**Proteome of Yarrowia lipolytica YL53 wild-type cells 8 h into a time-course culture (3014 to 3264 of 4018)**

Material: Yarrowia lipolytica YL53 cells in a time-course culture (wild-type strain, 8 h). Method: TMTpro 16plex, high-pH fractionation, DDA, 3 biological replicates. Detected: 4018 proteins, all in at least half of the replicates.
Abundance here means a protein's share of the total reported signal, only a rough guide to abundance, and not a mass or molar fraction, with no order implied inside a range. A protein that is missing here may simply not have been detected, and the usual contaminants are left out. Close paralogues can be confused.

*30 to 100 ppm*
Gene or accession	Name
DBP8	Note:Similar to DBP8 ATP-dependent RNA helicase DBP8 (Yarrowia lipolytica (strain CLIB 122 / E 150))
KEX1	Note:Similar to KEX1 Pheromone-processing carboxypeptidase KEX1 (Yarrowia lipolytica (strain CLIB 122 / E 150))
LIPY8	Note:Similar to mdlA Secreted mono- and diacylglycerol lipase A (Penicillium camembertii)
MED4	Note:Similar to MED4 Mediator of RNA polymerase II transcription subunit 4 (Yarrowia lipolytica (strain CLIB 122 / E 150))
MED7	Note:Similar to MED7 Mediator of RNA polymerase II transcription subunit 7 (Yarrowia lipolytica (strain CLIB 122 / E 150))
MRH4	Note:Similar to MRH4 ATP-dependent RNA helicase MRH4, mitochondrial (Yarrowia lipolytica (strain CLIB 122 / E 150))
NDE1	Note:Similar to NDE1 Nuclear distribution protein nudE homolog 1 (Yarrowia lipolytica (strain CLIB 122 / E 150))
PXR1	Note:Similar to PXR1 Protein PXR1 (Yarrowia lipolytica (strain CLIB 122 / E 150))
SEC11	Note:Similar to SEC11 Signal peptidase complex catalytic subunit SEC11 (Yarrowia lipolytica (strain CLIB 122 / E 150))
SUS1	Note:Similar to SUS1 Transcription and mRNA export factor SUS1 (Yarrowia lipolytica (strain CLIB 122 / E 150))
YALI_CBS10739_A000430.1	Note:Similar to TMC1 AN1-type zinc finger protein TMC1 (Saccharomyces cerevisiae (strain ATCC 204508 / S288c))
YALI_CBS10739_A001550.1	Note:Protein of unknown function
YALI_CBS10739_A001740.1	Note:Similar to wis4 MAP kinase kinase kinase wis4 (Schizosaccharomyces pombe (strain 972 / ATCC 24843))
YALI_CBS10739_A001790.1	Note:Similar to smf1 Small nuclear ribonucleoprotein F (Schizosaccharomyces pombe (strain 972 / ATCC 24843))
YALI_CBS10739_A002380.1	Note:Protein of unknown function
YALI_CBS10739_A002650.1	Note:Similar to GAA1 GPI transamidase component GAA1 (Saccharomyces cerevisiae (strain ATCC 204508 / S288c))
YALI_CBS10739_A003150.1	Note:Similar to GTR1 GTP-binding protein GTR1 (Saccharomyces cerevisiae (strain ATCC 204508 / S288c))
YALI_CBS10739_A004190.1	Note:Protein of unknown function
YALI_CBS10739_A004680.1	Note:Protein of unknown function
YALI_CBS10739_A004970.1	Note:Similar to SPAC589.05c Queuosine 5'-phosphate N-glycosylase/hydrolase (Schizosaccharomyces pombe (strain 972 / ATCC 24843))
YALI_CBS10739_A005240.1	Note:Similar to AIR2 Protein AIR2 (Saccharomyces cerevisiae (strain ATCC 204508 / S288c))
YALI_CBS10739_B002170.1	Note:Similar to APN1 Apurinic-apyrimidinic endonuclease 1 (Saccharomyces cerevisiae (strain ATCC 204508 / S288c))
YALI_CBS10739_B002750.1	Note:Similar to HFI1 Transcriptional coactivator HFI1/ADA1 (Saccharomyces cerevisiae (strain ATCC 204508 / S288c))
YALI_CBS10739_B003150.1	Note:Similar to APD1 Actin patches distal protein 1 (Saccharomyces cerevisiae (strain ATCC 204508 / S288c))
YALI_CBS10739_B003450.1	Note:Protein of unknown function
YALI_CBS10739_B004610.1	Note:Similar to nlhH Carboxylesterase NlhH (Mycobacterium tuberculosis (strain CDC 1551 / Oshkosh))
YALI_CBS10739_B005050.1	Note:Similar to NCR1 NPC intracellular sterol transporter 1-related protein 1 (Saccharomyces cerevisiae (strain ATCC 204508 / S288c))
YALI_CBS10739_B005940.1	Note:Similar to YPL216W Putative ISWI chromatin-remodeling complex subunit YPL216W (Saccharomyces cerevisiae (strain ATCC 204508 / S288c))
YALI_CBS10739_B006190.1	Note:Similar to PNG1 Peptide-N(4)-(N-acetyl-beta-glucosaminyl)asparagine amidase (Yarrowia lipolytica (strain CLIB 122 / E 150))
YALI_CBS10739_B006550.1	Note:Similar to Tbc1d20 TBC1 domain family member 20 (Mus musculus)
YALI_CBS10739_C000200.1	
YALI_CBS10739_C000470.1	Note:Similar to YOR296W Uncharacterized protein YOR296W (Saccharomyces cerevisiae (strain ATCC 204508 / S288c))
YALI_CBS10739_C000630.1	Note:Similar to YLR278C Uncharacterized transcriptional regulatory protein YLR278C (Saccharomyces cerevisiae (strain ATCC 204508 / S288c))
YALI_CBS10739_C000930.1	Note:Similar to ucp12 Putative ATP-dependent RNA helicase ucp12 (Schizosaccharomyces pombe (strain 972 / ATCC 24843))
YALI_CBS10739_C001440.1	Note:Similar to nep2 NEDD8-specific protease 2 (Schizosaccharomyces pombe (strain 972 / ATCC 24843))
YALI_CBS10739_C001680.1	Note:Protein of unknown function
YALI_CBS10739_C002120.1	Note:Protein of unknown function
YALI_CBS10739_C002410.1	Note:Similar to ANT1 Peroxisomal adenine nucleotide transporter 1 (Saccharomyces cerevisiae (strain ATCC 204508 / S288c))
YALI_CBS10739_C003310.1	Note:Similar to pac2 cAMP-independent regulatory protein pac2 (Schizosaccharomyces pombe (strain 972 / ATCC 24843))
YALI_CBS10739_C003710.1	Note:Protein of unknown function
YALI_CBS10739_C004220.1	Note:Similar to toa1 Transcription initiation factor IIA large subunit (Schizosaccharomyces pombe (strain 972 / ATCC 24843))
YALI_CBS10739_C004770.1	Note:Protein of unknown function
YALI_CBS10739_C004860.1	Note:Similar to prp3 U4/U5/U6 small nuclear ribonucleoprotein prp3 (Schizosaccharomyces pombe (strain 972 / ATCC 24843))
YALI_CBS10739_C005820.1	Note:Similar to YER134C Putative magnesium-dependent phosphatase YER134C (Saccharomyces cerevisiae (strain ATCC 204508 / S288c))
YALI_CBS10739_C006810.1	Note:Similar to CDC28 Cyclin-dependent kinase 1 (Candida albicans (strain SC5314 / ATCC MYA-2876))
YALI_CBS10739_C006940.1	Note:Protein of unknown function
YALI_CBS10739_C007220.1	Note:Protein of unknown function
YALI_CBS10739_C007970.1	Note:Similar to rhoC GTP-binding protein rhoC (Emericella nidulans (strain FGSC A4 / ATCC 38163 / CBS 112.46 / NRRL 194 / M139))
YALI_CBS10739_C008080.2	Note:Similar to SLH1 RQC trigger complex helicase SLH1 (Saccharomyces cerevisiae (strain ATCC 204508 / S288c))
YALI_CBS10739_C009150.1	Note:Protein of unknown function
YALI_CBS10739_C009380.2	Note:Similar to vps54 Vacuolar protein sorting-associated protein 54 (Schizosaccharomyces pombe (strain 972 / ATCC 24843))
YALI_CBS10739_C011230.1	Note:Protein of unknown function
YALI_CBS10739_C011600.1	Note:Similar to wss2 DNA-dependent metalloprotease WSS1 homolog 2 (Schizosaccharomyces pombe (strain 972 / ATCC 24843))
YALI_CBS10739_C011620.1	
YALI_CBS10739_D001210.1	Note:Similar to xdj1 DnaJ protein homolog xdj1 (Schizosaccharomyces pombe (strain 972 / ATCC 24843))
YALI_CBS10739_D002230.1	Note:Similar to sap145 Pre-mRNA-splicing factor sap145 (Schizosaccharomyces pombe (strain 972 / ATCC 24843))
YALI_CBS10739_D002320.1	Note:Similar to ISW2 ISWI chromatin-remodeling complex ATPase ISW2 (Candida albicans (strain SC5314 / ATCC MYA-2876))
YALI_CBS10739_D002720.1	Note:Similar to SKI6 Exosome complex component SKI6 (Saccharomyces cerevisiae (strain ATCC 204508 / S288c))
YALI_CBS10739_D003000.1	Note:Similar to SIW14 Inositol diphosphatase SIW14 (Saccharomyces cerevisiae (strain ATCC 204508 / S288c))
YALI_CBS10739_D003200.1	Note:Protein of unknown function
YALI_CBS10739_D003980.1	Note:Similar to RCM1 25S rRNA (cytosine(2278)-C(5))-methyltransferase (Saccharomyces cerevisiae (strain ATCC 204508 / S288c))
YALI_CBS10739_D004850.1	Note:Similar to PSR1 Phosphatase PSR1 (Saccharomyces cerevisiae (strain ATCC 204508 / S288c))
YALI_CBS10739_D005130.1	Note:Protein of unknown function
YALI_CBS10739_D005460.1	Note:Similar to VTC5 Vacuole transporter chaperone complex subunit 5 (Saccharomyces cerevisiae (strain ATCC 204508 / S288c))
YALI_CBS10739_D006620.1	Note:Protein of unknown function
YALI_CBS10739_D007290.1	Note:Similar to srp102 Signal recognition particle receptor subunit beta (Schizosaccharomyces pombe (strain 972 / ATCC 24843))
YALI_CBS10739_D007510.1	Note:Protein of unknown function
YALI_CBS10739_D009710.1	Note:Similar to sug Zinc finger protein GLIS2 homolog (Drosophila melanogaster)
YALI_CBS10739_D009770.1	Note:Similar to 2E4.130 Regulator of nonsense transcripts 1 homolog (Neurospora crassa (strain ATCC 24698 / 74-OR23-1A / CBS 708.71 / DSM 1257 / FGSC 987))
YALI_CBS10739_D009780.1	Note:Similar to BUD2 Inhibitory regulator protein BUD2/CLA2 (Saccharomyces cerevisiae (strain ATCC 204508 / S288c))
YALI_CBS10739_D009840.1	Note:Protein of unknown function
YALI_CBS10739_D009910.1	Note:Similar to UBP10 Ubiquitin carboxyl-terminal hydrolase 10 (Saccharomyces cerevisiae (strain ATCC 204508 / S288c))
YALI_CBS10739_D011040.1	Note:Similar to YALI0D26906g FAS1 domain-containing protein YALI0D26906g (Yarrowia lipolytica (strain CLIB 122 / E 150))
YALI_CBS10739_D011190.1	Note:Protein of unknown function
YALI_CBS10739_D011320.1	Note:Similar to vas2 AP-1 complex subunit sigma-1 (Schizosaccharomyces pombe (strain 972 / ATCC 24843))
YALI_CBS10739_E000460.1	Note:Similar to metE Homoserine O-acetyltransferase (Emericella nidulans (strain FGSC A4 / ATCC 38163 / CBS 112.46 / NRRL 194 / M139))
YALI_CBS10739_E000680.1	Note:Protein of unknown function
YALI_CBS10739_E000880.1	Note:Protein of unknown function
YALI_CBS10739_E001510.1	Note:Similar to Txn2 Thioredoxin, mitochondrial (Rattus norvegicus)
YALI_CBS10739_E002780.1	Note:Similar to trl1 tRNA ligase 1 (Schizosaccharomyces pombe (strain 972 / ATCC 24843))
YALI_CBS10739_E003790.2	Note:Similar to gap1 GTPase-activating protein (Schizosaccharomyces pombe (strain 972 / ATCC 24843))
YALI_CBS10739_E004170.1	Note:Protein of unknown function
YALI_CBS10739_E004710.1	Note:Similar to met8 Siroheme biosynthesis protein met8 (Schizosaccharomyces pombe (strain 972 / ATCC 24843))
YALI_CBS10739_E004890.1	Note:Similar to VAM3 Syntaxin VAM3 (Saccharomyces cerevisiae (strain ATCC 204508 / S288c))
YALI_CBS10739_E005060.1	Note:Similar to trs85-1 Transport protein particle subunit trs85-1 (Schizosaccharomyces pombe (strain 972 / ATCC 24843))
YALI_CBS10739_E005130.1	Note:Protein of unknown function
YALI_CBS10739_E006280.1	Note:Similar to YFH1 Frataxin homolog, mitochondrial (Saccharomyces cerevisiae (strain ATCC 204508 / S288c))
YALI_CBS10739_E006480.1	Note:Similar to CTR2 Copper transport protein CTR2 (Saccharomyces cerevisiae (strain ATCC 204508 / S288c))
YALI_CBS10739_E006620.1	Note:Protein of unknown function
YALI_CBS10739_E007070.1	Note:Similar to PST2 Protoplast secreted protein 2 (Saccharomyces cerevisiae (strain ATCC 204508 / S288c))
YALI_CBS10739_E007330.1	Note:Similar to MSE1 Glutamate--tRNA ligase, mitochondrial (Saccharomyces cerevisiae (strain ATCC 204508 / S288c))
YALI_CBS10739_E008890.1	Note:Similar to SPBC1711.03 ER membrane protein complex subunit 3 (Schizosaccharomyces pombe (strain 972 / ATCC 24843))
YALI_CBS10739_E009610.1	Note:Similar to DCR2 Phosphatase DCR2 (Saccharomyces cerevisiae (strain ATCC 204508 / S288c))
YALI_CBS10739_E010190.1	Note:Similar to ENV9 Probable oxidoreductase ENV9 (Saccharomyces cerevisiae (strain ATCC 204508 / S288c))
YALI_CBS10739_E010200.1	Note:Similar to ABP140 tRNA(Thr) (cytosine(32)-N(3))-methyltransferase (Saccharomyces cerevisiae (strain ATCC 204508 / S288c))
YALI_CBS10739_E010570.1	Note:Similar to MNN10 Probable alpha-1,6-mannosyltransferase MNN10 (Saccharomyces cerevisiae (strain ATCC 204508 / S288c))
YALI_CBS10739_E010880.1	Note:Similar to MIL1 Probable lipase MIL1 (Saccharomyces cerevisiae (strain ATCC 204508 / S288c))
YALI_CBS10739_E011510.1	Note:Similar to YMC1 Mitochondrial glycine transporter YMC1 (Saccharomyces cerevisiae (strain ATCC 204508 / S288c))
YALI_CBS10739_E013260.1	Note:Similar to IKI3 Elongator complex protein 1 (Saccharomyces cerevisiae (strain ATCC 204508 / S288c))
YALI_CBS10739_E013520.1	Note:Similar to ATG44 Mitofissin (Saccharomyces cerevisiae (strain ATCC 204508 / S288c))
YALI_CBS10739_E014150.1	Note:Protein of unknown function
YALI_CBS10739_E014160.1	Note:Similar to TRM61 tRNA (adenine(58)-N(1))-methyltransferase catalytic subunit TRM61 (Yarrowia lipolytica (strain CLIB 122 / E 150))
YALI_CBS10739_E015040.1	Note:Similar to YIM1-1 Protein YIM1-1 (Lachancea thermotolerans (strain ATCC 56472 / CBS 6340 / NRRL Y-8284))
YALI_CBS10739_E015330.1	Note:Protein of unknown function
YALI_CBS10739_E015480.1	Note:Similar to GCG1 Glutathione-specific gamma-glutamylcyclotransferase (Saccharomyces cerevisiae (strain ATCC 204508 / S288c))
YALI_CBS10739_E016280.1	
YALI_CBS10739_E016540.1	Note:Protein of unknown function
YALI_CBS10739_E016850.1	Note:Protein of unknown function
YALI_CBS10739_E017240.1	Note:Similar to KAS 3-oxoacyl-[acyl-carrier-protein] synthase, mitochondrial (Arabidopsis thaliana)
YALI_CBS10739_E017380.1	Note:Similar to cwf18 Pre-mRNA-splicing factor cwf18 (Schizosaccharomyces pombe (strain 972 / ATCC 24843))
YALI_CBS10739_E017680.1	Note:Protein of unknown function
YALI_CBS10739_F001770.1	Note:Protein of unknown function
YALI_CBS10739_F001990.1	Note:Similar to spp2 DNA primase large subunit (Schizosaccharomyces pombe (strain 972 / ATCC 24843))
YALI_CBS10739_F002210.1	Note:Similar to FAF1 Protein FAF1 (Saccharomyces cerevisiae (strain ATCC 204508 / S288c))
YALI_CBS10739_F002660.1	Note:Similar to RPA43 DNA-directed RNA polymerase I subunit RPA43 (Saccharomyces cerevisiae (strain ATCC 204508 / S288c))
YALI_CBS10739_F002720.1	Note:Similar to SPAP8A3.06 Splicing factor U2AF 23 kDa subunit (Schizosaccharomyces pombe (strain 972 / ATCC 24843))
YALI_CBS10739_F002740.1	Note:Similar to DUG2 Probable di- and tripeptidase DUG2 (Saccharomyces cerevisiae (strain ATCC 204508 / S288c))
YALI_CBS10739_F003160.1	Note:Similar to SPCC550.07 Putative amidase C550.07 (Schizosaccharomyces pombe (strain 972 / ATCC 24843))
YALI_CBS10739_F003350.1	Note:Protein of unknown function
YALI_CBS10739_F003670.1	Note:Protein of unknown function
YALI_CBS10739_F004060.1	Note:Protein of unknown function
YALI_CBS10739_F004090.1	Note:Similar to sap61 Pre-mRNA-splicing factor sap61 (Schizosaccharomyces pombe (strain 972 / ATCC 24843))
YALI_CBS10739_F004770.1	Note:Similar to ERG25 C-4 methylsterol oxidase (Candida albicans (strain SC5314 / ATCC MYA-2876))
YALI_CBS10739_F004900.1	Note:Similar to SIR2 NAD-dependent histone deacetylase SIR2 (Kluyveromyces lactis (strain ATCC 8585 / CBS 2359 / DSM 70799 / NBRC 1267 / NRRL Y-1140 / WM37))
YALI_CBS10739_F007880.2	Note:Similar to TSG101 Tumor susceptibility gene 101 protein (Homo sapiens)
YALI_CBS10739_F007980.1	Note:Protein of unknown function
YALI_CBS10739_F009080.1	Note:Similar to nudA Dynein heavy chain, cytoplasmic (Emericella nidulans (strain FGSC A4 / ATCC 38163 / CBS 112.46 / NRRL 194 / M139))
YALI_CBS10739_F009220.1	Note:Similar to SPBC337.03 UPF0400 protein C337.03 (Schizosaccharomyces pombe (strain 972 / ATCC 24843))
YALI_CBS10739_F009370.1	Note:Similar to SUN41 Secreted beta-glucosidase SUN41 (Candida albicans (strain SC5314 / ATCC MYA-2876))
YALI_CBS10739_F009430.1	Note:Similar to YDR061W Uncharacterized ABC transporter ATP-binding protein YDR061W (Saccharomyces cerevisiae (strain ATCC 204508 / S288c))
YALI_CBS10739_F009910.1	Note:Similar to SPCC1020.13c Probable phospholipase C1020.13c (Schizosaccharomyces pombe (strain 972 / ATCC 24843))

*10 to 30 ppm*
Gene or accession	Protein
ACO4	Note:Similar to POX2 Acyl-coenzyme A oxidase 2 (Yarrowia lipolytica (strain CLIB 122 / E 150))
BOS1	Note:Similar to BOS1 Protein transport protein BOS1 (Yarrowia lipolytica (strain CLIB 122 / E 150))
CGR1	Note:Similar to CGR1 rRNA-processing protein CGR1 (Yarrowia lipolytica (strain CLIB 122 / E 150))
CPD1	Note:Similar to CPD1 2',3'-cyclic-nucleotide 3'-phosphodiesterase (Yarrowia lipolytica (strain CLIB 122 / E 150))
CRF1	Note:Similar to CRF1 Copper resistance protein CRF1 (Yarrowia lipolytica (strain CLIB 122 / E 150))
GET1	Note:Similar to GET1 Golgi to ER traffic protein 1 (Yarrowia lipolytica (strain CLIB 122 / E 150))
GPR1	Note:Similar to GPR1 Glyoxylate pathway regulator (Yarrowia lipolytica (strain CLIB 122 / E 150))
IPI3	Note:Similar to IPI3 Pre-rRNA-processing protein IPI3 (Yarrowia lipolytica (strain CLIB 122 / E 150))
MED8	Note:Similar to MED8 Mediator of RNA polymerase II transcription subunit 8 (Yarrowia lipolytica (strain CLIB 122 / E 150))
PEX3	Note:Similar to PEX3 Peroxisomal biogenesis factor 3 (Yarrowia lipolytica (strain CLIB 122 / E 150))
PPM1	Note:Similar to PPM1 Leucine carboxyl methyltransferase 1 (Yarrowia lipolytica (strain CLIB 122 / E 150))
SRB4	Note:Similar to SRB4 Mediator of RNA polymerase II transcription subunit 17 (Yarrowia lipolytica (strain CLIB 122 / E 150))
YAE1	Note:Similar to YAE1 Protein YAE1 (Yarrowia lipolytica (strain CLIB 122 / E 150))
YALI_CBS10739_A001610.1	Note:Similar to NPC2 Phosphatidylglycerol/phosphatidylinositol transfer protein (Yarrowia lipolytica (strain CLIB 122 / E 150))
YALI_CBS10739_A002390.1	Note:Similar to VHR2 Transcription factor VHR2 (Saccharomyces cerevisiae (strain ATCC 204508 / S288c))
YALI_CBS10739_A003130.1	Note:Similar to fol3 Probable dihydrofolate synthetase (Schizosaccharomyces pombe (strain 972 / ATCC 24843))
YALI_CBS10739_A003180.1	Note:Protein of unknown function
YALI_CBS10739_A003270.1	Note:Protein of unknown function
YALI_CBS10739_A004890.1	Note:Protein of unknown function
YALI_CBS10739_A006240.1	Note:Similar to wc-1 White collar 1 protein (Neurospora crassa (strain ATCC 24698 / 74-OR23-1A / CBS 708.71 / DSM 1257 / FGSC 987))
YALI_CBS10739_A006900.1	Note:Similar to IML2 Inclusion body clearance protein IML2 (Yarrowia lipolytica (strain CLIB 122 / E 150))
YALI_CBS10739_B000500.1	Note:Protein of unknown function
YALI_CBS10739_B000580.1	Note:Similar to qcr9 Cytochrome b-c1 complex subunit 9, mitochondrial (Neurospora crassa (strain ATCC 24698 / 74-OR23-1A / CBS 708.71 / DSM 1257 / FGSC 987))
YALI_CBS10739_B000710.1	Note:Similar to TDA4 Topoisomerase I damage affected protein 4 (Saccharomyces cerevisiae (strain ATCC 204508 / S288c))
YALI_CBS10739_B001190.1	Note:Protein of unknown function
YALI_CBS10739_B002810.1	Note:Similar to prpF 2-methyl-aconitate isomerase (Shewanella oneidensis (strain ATCC 700550 / JCM 31522 / CIP 106686 / LMG 19005 / NCIMB 14063 / MR-1))
YALI_CBS10739_B003060.1	Note:Protein of unknown function
YALI_CBS10739_B004240.1	Note:Similar to Fzr1 Fizzy-related protein homolog (Mus musculus)
YALI_CBS10739_B005380.1	Note:Protein of unknown function
YALI_CBS10739_B005640.1	Note:Similar to pep12 Syntaxin pep12 (Schizosaccharomyces pombe (strain 972 / ATCC 24843))
YALI_CBS10739_B005720.1	Note:Protein of unknown function
YALI_CBS10739_B005820.1	Note:Protein of unknown function
YALI_CBS10739_B005910.1	Note:Similar to Tbc1d5 TBC1 domain family member 5 (Mus musculus)
YALI_CBS10739_C000360.1	Note:Similar to CPY1 Carboxypeptidase Y (Candida albicans)
YALI_CBS10739_C000650.1	Note:Similar to fksA 1,3-beta-glucan synthase component FKS1 (Aspergillus niger (strain ATCC MYA-4892 / CBS 513.88 / FGSC A1513))
YALI_CBS10739_C000730.1	Note:Similar to pi4k2a Phosphatidylinositol 4-kinase type 2-alpha (Danio rerio)
YALI_CBS10739_C002040.1	Note:Protein of unknown function
YALI_CBS10739_C003400.1	Note:Similar to CDC1 Cell division control protein 1 (Saccharomyces cerevisiae (strain ATCC 204508 / S288c))
YALI_CBS10739_C005310.1	Note:Protein of unknown function
YALI_CBS10739_C005450.1	Note:Similar to IAH1 Isoamyl acetate-hydrolyzing esterase (Saccharomyces cerevisiae (strain ATCC 204508 / S288c))
YALI_CBS10739_C006610.1	Note:Protein of unknown function
YALI_CBS10739_C006720.1	Note:Similar to ARP5 Actin-related protein 5 (Saccharomyces cerevisiae (strain ATCC 204508 / S288c))
YALI_CBS10739_C007800.1	Note:Similar to hapX bZIP transcription factor hapX (Aspergillus fumigatus (strain ATCC MYA-4609 / CBS 101355 / FGSC A1100 / Af293))
YALI_CBS10739_C007810.1	Note:Similar to PET127 Putative mitochondrial translation system component PET127 (Saccharomyces cerevisiae (strain ATCC 204508 / S288c))
YALI_CBS10739_C009440.1	Note:Protein of unknown function
YALI_CBS10739_C009630.1	Note:Similar to rbx-1 RING-box protein 1 (Caenorhabditis elegans)
YALI_CBS10739_C009690.1	Note:Similar to ERV14 ER-derived vesicles protein ERV14 (Saccharomyces cerevisiae (strain ATCC 204508 / S288c))
YALI_CBS10739_C009810.1	Note:Similar to DYNC1I2 Cytoplasmic dynein 1 intermediate chain 2 (Bos taurus)
YALI_CBS10739_C010560.1	Note:Similar to PEX3 Peroxisomal biogenesis factor 3 (Pichia angusta)
YALI_CBS10739_C010970.1	Note:Similar to PELO Protein pelota homolog (Gallus gallus)
YALI_CBS10739_C011150.1	Note:Similar to sap114 Pre-mRNA-splicing factor sap114 (Schizosaccharomyces pombe (strain 972 / ATCC 24843))
YALI_CBS10739_C011850.1	Note:Protein of unknown function
YALI_CBS10739_C011860.1	Note:Protein of unknown function
YALI_CBS10739_D000100.1	Note:Similar to ALR1 Magnesium transporter ALR1 (Saccharomyces cerevisiae (strain ATCC 204508 / S288c))
YALI_CBS10739_D000540.1	Note:Protein of unknown function
YALI_CBS10739_D001410.1	Note:Similar to BCS1 Mitochondrial chaperone BCS1 (Saccharomyces cerevisiae (strain ATCC 204508 / S288c))
YALI_CBS10739_D001460.1	Note:Protein of unknown function
YALI_CBS10739_D001570.1	Note:Similar to UTP25 U3 small nucleolar RNA-associated protein 25 (Yarrowia lipolytica (strain CLIB 122 / E 150))
YALI_CBS10739_D001910.1	Note:Similar to ash2 Set1 complex component ash2 (Schizosaccharomyces pombe (strain 972 / ATCC 24843))
YALI_CBS10739_D003020.1	Note:Protein of unknown function
YALI_CBS10739_D003170.1	Note:Protein of unknown function
YALI_CBS10739_D003210.1	Note:Protein of unknown function
YALI_CBS10739_D005000.1	Note:Similar to Cytb5 Cytochrome b5 (Candida tropicalis)
YALI_CBS10739_D005270.1	Note:Similar to gpi17 GPI transamidase component PIG-S homolog (Schizosaccharomyces pombe (strain 972 / ATCC 24843))
YALI_CBS10739_D006140.1	Note:Protein of unknown function
YALI_CBS10739_D008290.1	Note:Similar to CCC1 Protein CCC1 (Saccharomyces cerevisiae (strain ATCC 204508 / S288c))
YALI_CBS10739_D008660.1	Note:Similar to rhp7 DNA repair protein rhp7 (Schizosaccharomyces pombe (strain 972 / ATCC 24843))
YALI_CBS10739_D008910.1	Note:Similar to STU1 Protein STU1 (Yarrowia lipolytica (strain CLIB 122 / E 150))
YALI_CBS10739_D009090.1	Note:Similar to ORC2 Origin recognition complex subunit 2 (Saccharomyces cerevisiae (strain ATCC 204508 / S288c))
YALI_CBS10739_D009120.1	Note:Protein of unknown function
YALI_CBS10739_D009170.1	Note:Similar to psme4b Proteasome activator complex subunit 4B (Danio rerio)
YALI_CBS10739_D009830.1	Note:Similar to TAO3 Cell morphogenesis protein PAG1 (Saccharomyces cerevisiae (strain ATCC 204508 / S288c))
YALI_CBS10739_D009960.1	Note:Similar to YNL320W Uncharacterized membrane protein YNL320W (Saccharomyces cerevisiae (strain ATCC 204508 / S288c))
YALI_CBS10739_D011050.1	Note:Protein of unknown function
YALI_CBS10739_E000150.1	Note:Similar to cyp8 Peptidyl-prolyl cis-trans isomerase cyp8 (Schizosaccharomyces pombe (strain 972 / ATCC 24843))
YALI_CBS10739_E000620.1	Note:Similar to SHE9 Sensitive to high expression protein 9 homolog, mitochondrial (Yarrowia lipolytica (strain CLIB 122 / E 150))
YALI_CBS10739_E002560.1	Note:Protein of unknown function
YALI_CBS10739_E002930.1	Note:Protein of unknown function
YALI_CBS10739_E003520.1	Note:Protein of unknown function
YALI_CBS10739_E004350.1	Note:Similar to SPAC6G9.14 Pumilio domain-containing protein C6G9.14 (Schizosaccharomyces pombe (strain 972 / ATCC 24843))
YALI_CBS10739_E006390.1	Note:Similar to Ap1b1 AP-1 complex subunit beta-1 (Mus musculus)
YALI_CBS10739_E007350.1	Note:Similar to POS5 NADH kinase POS5, mitochondrial (Saccharomyces cerevisiae (strain ATCC 204508 / S288c))
YALI_CBS10739_E007640.1	Note:Similar to fenF Malonyl CoA-acyl carrier protein transacylase (Bacillus subtilis)
YALI_CBS10739_E007680.1	Note:Similar to phf1 SWM histone demethylase complex subunit phf1 (Schizosaccharomyces pombe (strain 972 / ATCC 24843))
YALI_CBS10739_E007940.1	Note:Similar to OPT2 Oligopeptide transporter 2 (Saccharomyces cerevisiae (strain ATCC 204508 / S288c))
YALI_CBS10739_E007990.1	Note:Protein of unknown function
YALI_CBS10739_E008840.1	
YALI_CBS10739_E009370.1	Note:Similar to OCA1 Putative tyrosine-protein phosphatase OCA1 (Yarrowia lipolytica (strain CLIB 122 / E 150))
YALI_CBS10739_E009480.1	Note:Protein of unknown function
YALI_CBS10739_E009550.1	Note:Protein of unknown function
YALI_CBS10739_E009600.1	Note:Similar to pli1 E3 SUMO-protein ligase pli1 (Schizosaccharomyces pombe (strain 972 / ATCC 24843))
YALI_CBS10739_E010220.1	Note:Similar to TRM112 Multifunctional methyltransferase subunit TRM112 (Saccharomyces cerevisiae (strain ATCC 204508 / S288c))
YALI_CBS10739_E011200.1	Note:Similar to OYE2 NADPH dehydrogenase 2 (Saccharomyces cerevisiae (strain ATCC 204508 / S288c))
YALI_CBS10739_E012500.1	Note:Similar to BPL1 Biotin--protein ligase (Saccharomyces cerevisiae (strain ATCC 204508 / S288c))
YALI_CBS10739_E014100.1	Note:Similar to RB0789 5-hydroxyisourate hydrolase 1 (Rhizobium meliloti (strain 1021))
YALI_CBS10739_E014280.1	Note:Similar to HAP2 Transcriptional activator HAP2 (Kluyveromyces lactis (strain ATCC 8585 / CBS 2359 / DSM 70799 / NBRC 1267 / NRRL Y-1140 / WM37))
YALI_CBS10739_E015310.1	Note:Protein of unknown function
YALI_CBS10739_E015900.1	Note:Similar to iksA Probable serine/threonine-protein kinase iksA (Dictyostelium discoideum)
YALI_CBS10739_E015950.1	Note:Protein of unknown function
YALI_CBS10739_E016100.1	Note:Protein of unknown function
YALI_CBS10739_E016120.1	Note:Protein of unknown function
YALI_CBS10739_E016350.1	Note:Similar to JMJ31 Lysine-specific demethylase JMJ31 (Arabidopsis thaliana)
YALI_CBS10739_E016650.1	Note:Similar to NIT2 Deaminated glutathione amidase (Saccharomyces cerevisiae (strain ATCC 204508 / S288c))
YALI_CBS10739_E017140.1	Note:Protein of unknown function
YALI_CBS10739_F000050.1	Note:Similar to ZRC1 Vacuolar zinc transporter ZRC1 (Saccharomyces cerevisiae (strain ATCC 204508 / S288c))
YALI_CBS10739_F000210.1	Note:Protein of unknown function
YALI_CBS10739_F000470.1	Note:Protein of unknown function
YALI_CBS10739_F000950.1	Note:Similar to ARD D-arabinitol 2-dehydrogenase [ribulose-forming] (Candida tropicalis)
YALI_CBS10739_F001200.1	Note:Protein of unknown function
YALI_CBS10739_F001660.1	Note:Similar to CCZ1 Vacuolar fusion protein CCZ1 homolog (Gallus gallus)
YALI_CBS10739_F001880.1	Note:Similar to YKE4 Zinc transporter YKE4 (Saccharomyces cerevisiae (strain ATCC 204508 / S288c))
YALI_CBS10739_F003200.1	Note:Similar to vps52 Vacuolar protein sorting-associated protein 52 (Schizosaccharomyces pombe (strain 972 / ATCC 24843))
YALI_CBS10739_F003410.1	Note:Similar to STRAP Serine-threonine kinase receptor-associated protein (Gallus gallus)
YALI_CBS10739_F003910.1	Note:Similar to ARI1 NADPH-dependent aldehyde reductase ARI1 (Saccharomyces cerevisiae (strain ATCC 204508 / S288c))
YALI_CBS10739_F005110.1	Note:Protein of unknown function
YALI_CBS10739_F005720.1	Note:Similar to NUP188 Nucleoporin NUP188 (Chaetomium thermophilum (strain DSM 1495 / CBS 144.50 / IMI 039719))
YALI_CBS10739_F005800.1	Note:Protein of unknown function
YALI_CBS10739_F009840.1	Note:Protein of unknown function
YALI_CBS10739_F009940.1	Note:Protein of unknown function
YOP1	Note:Similar to YOP1 Protein YOP1 (Yarrowia lipolytica (strain CLIB 122 / E 150))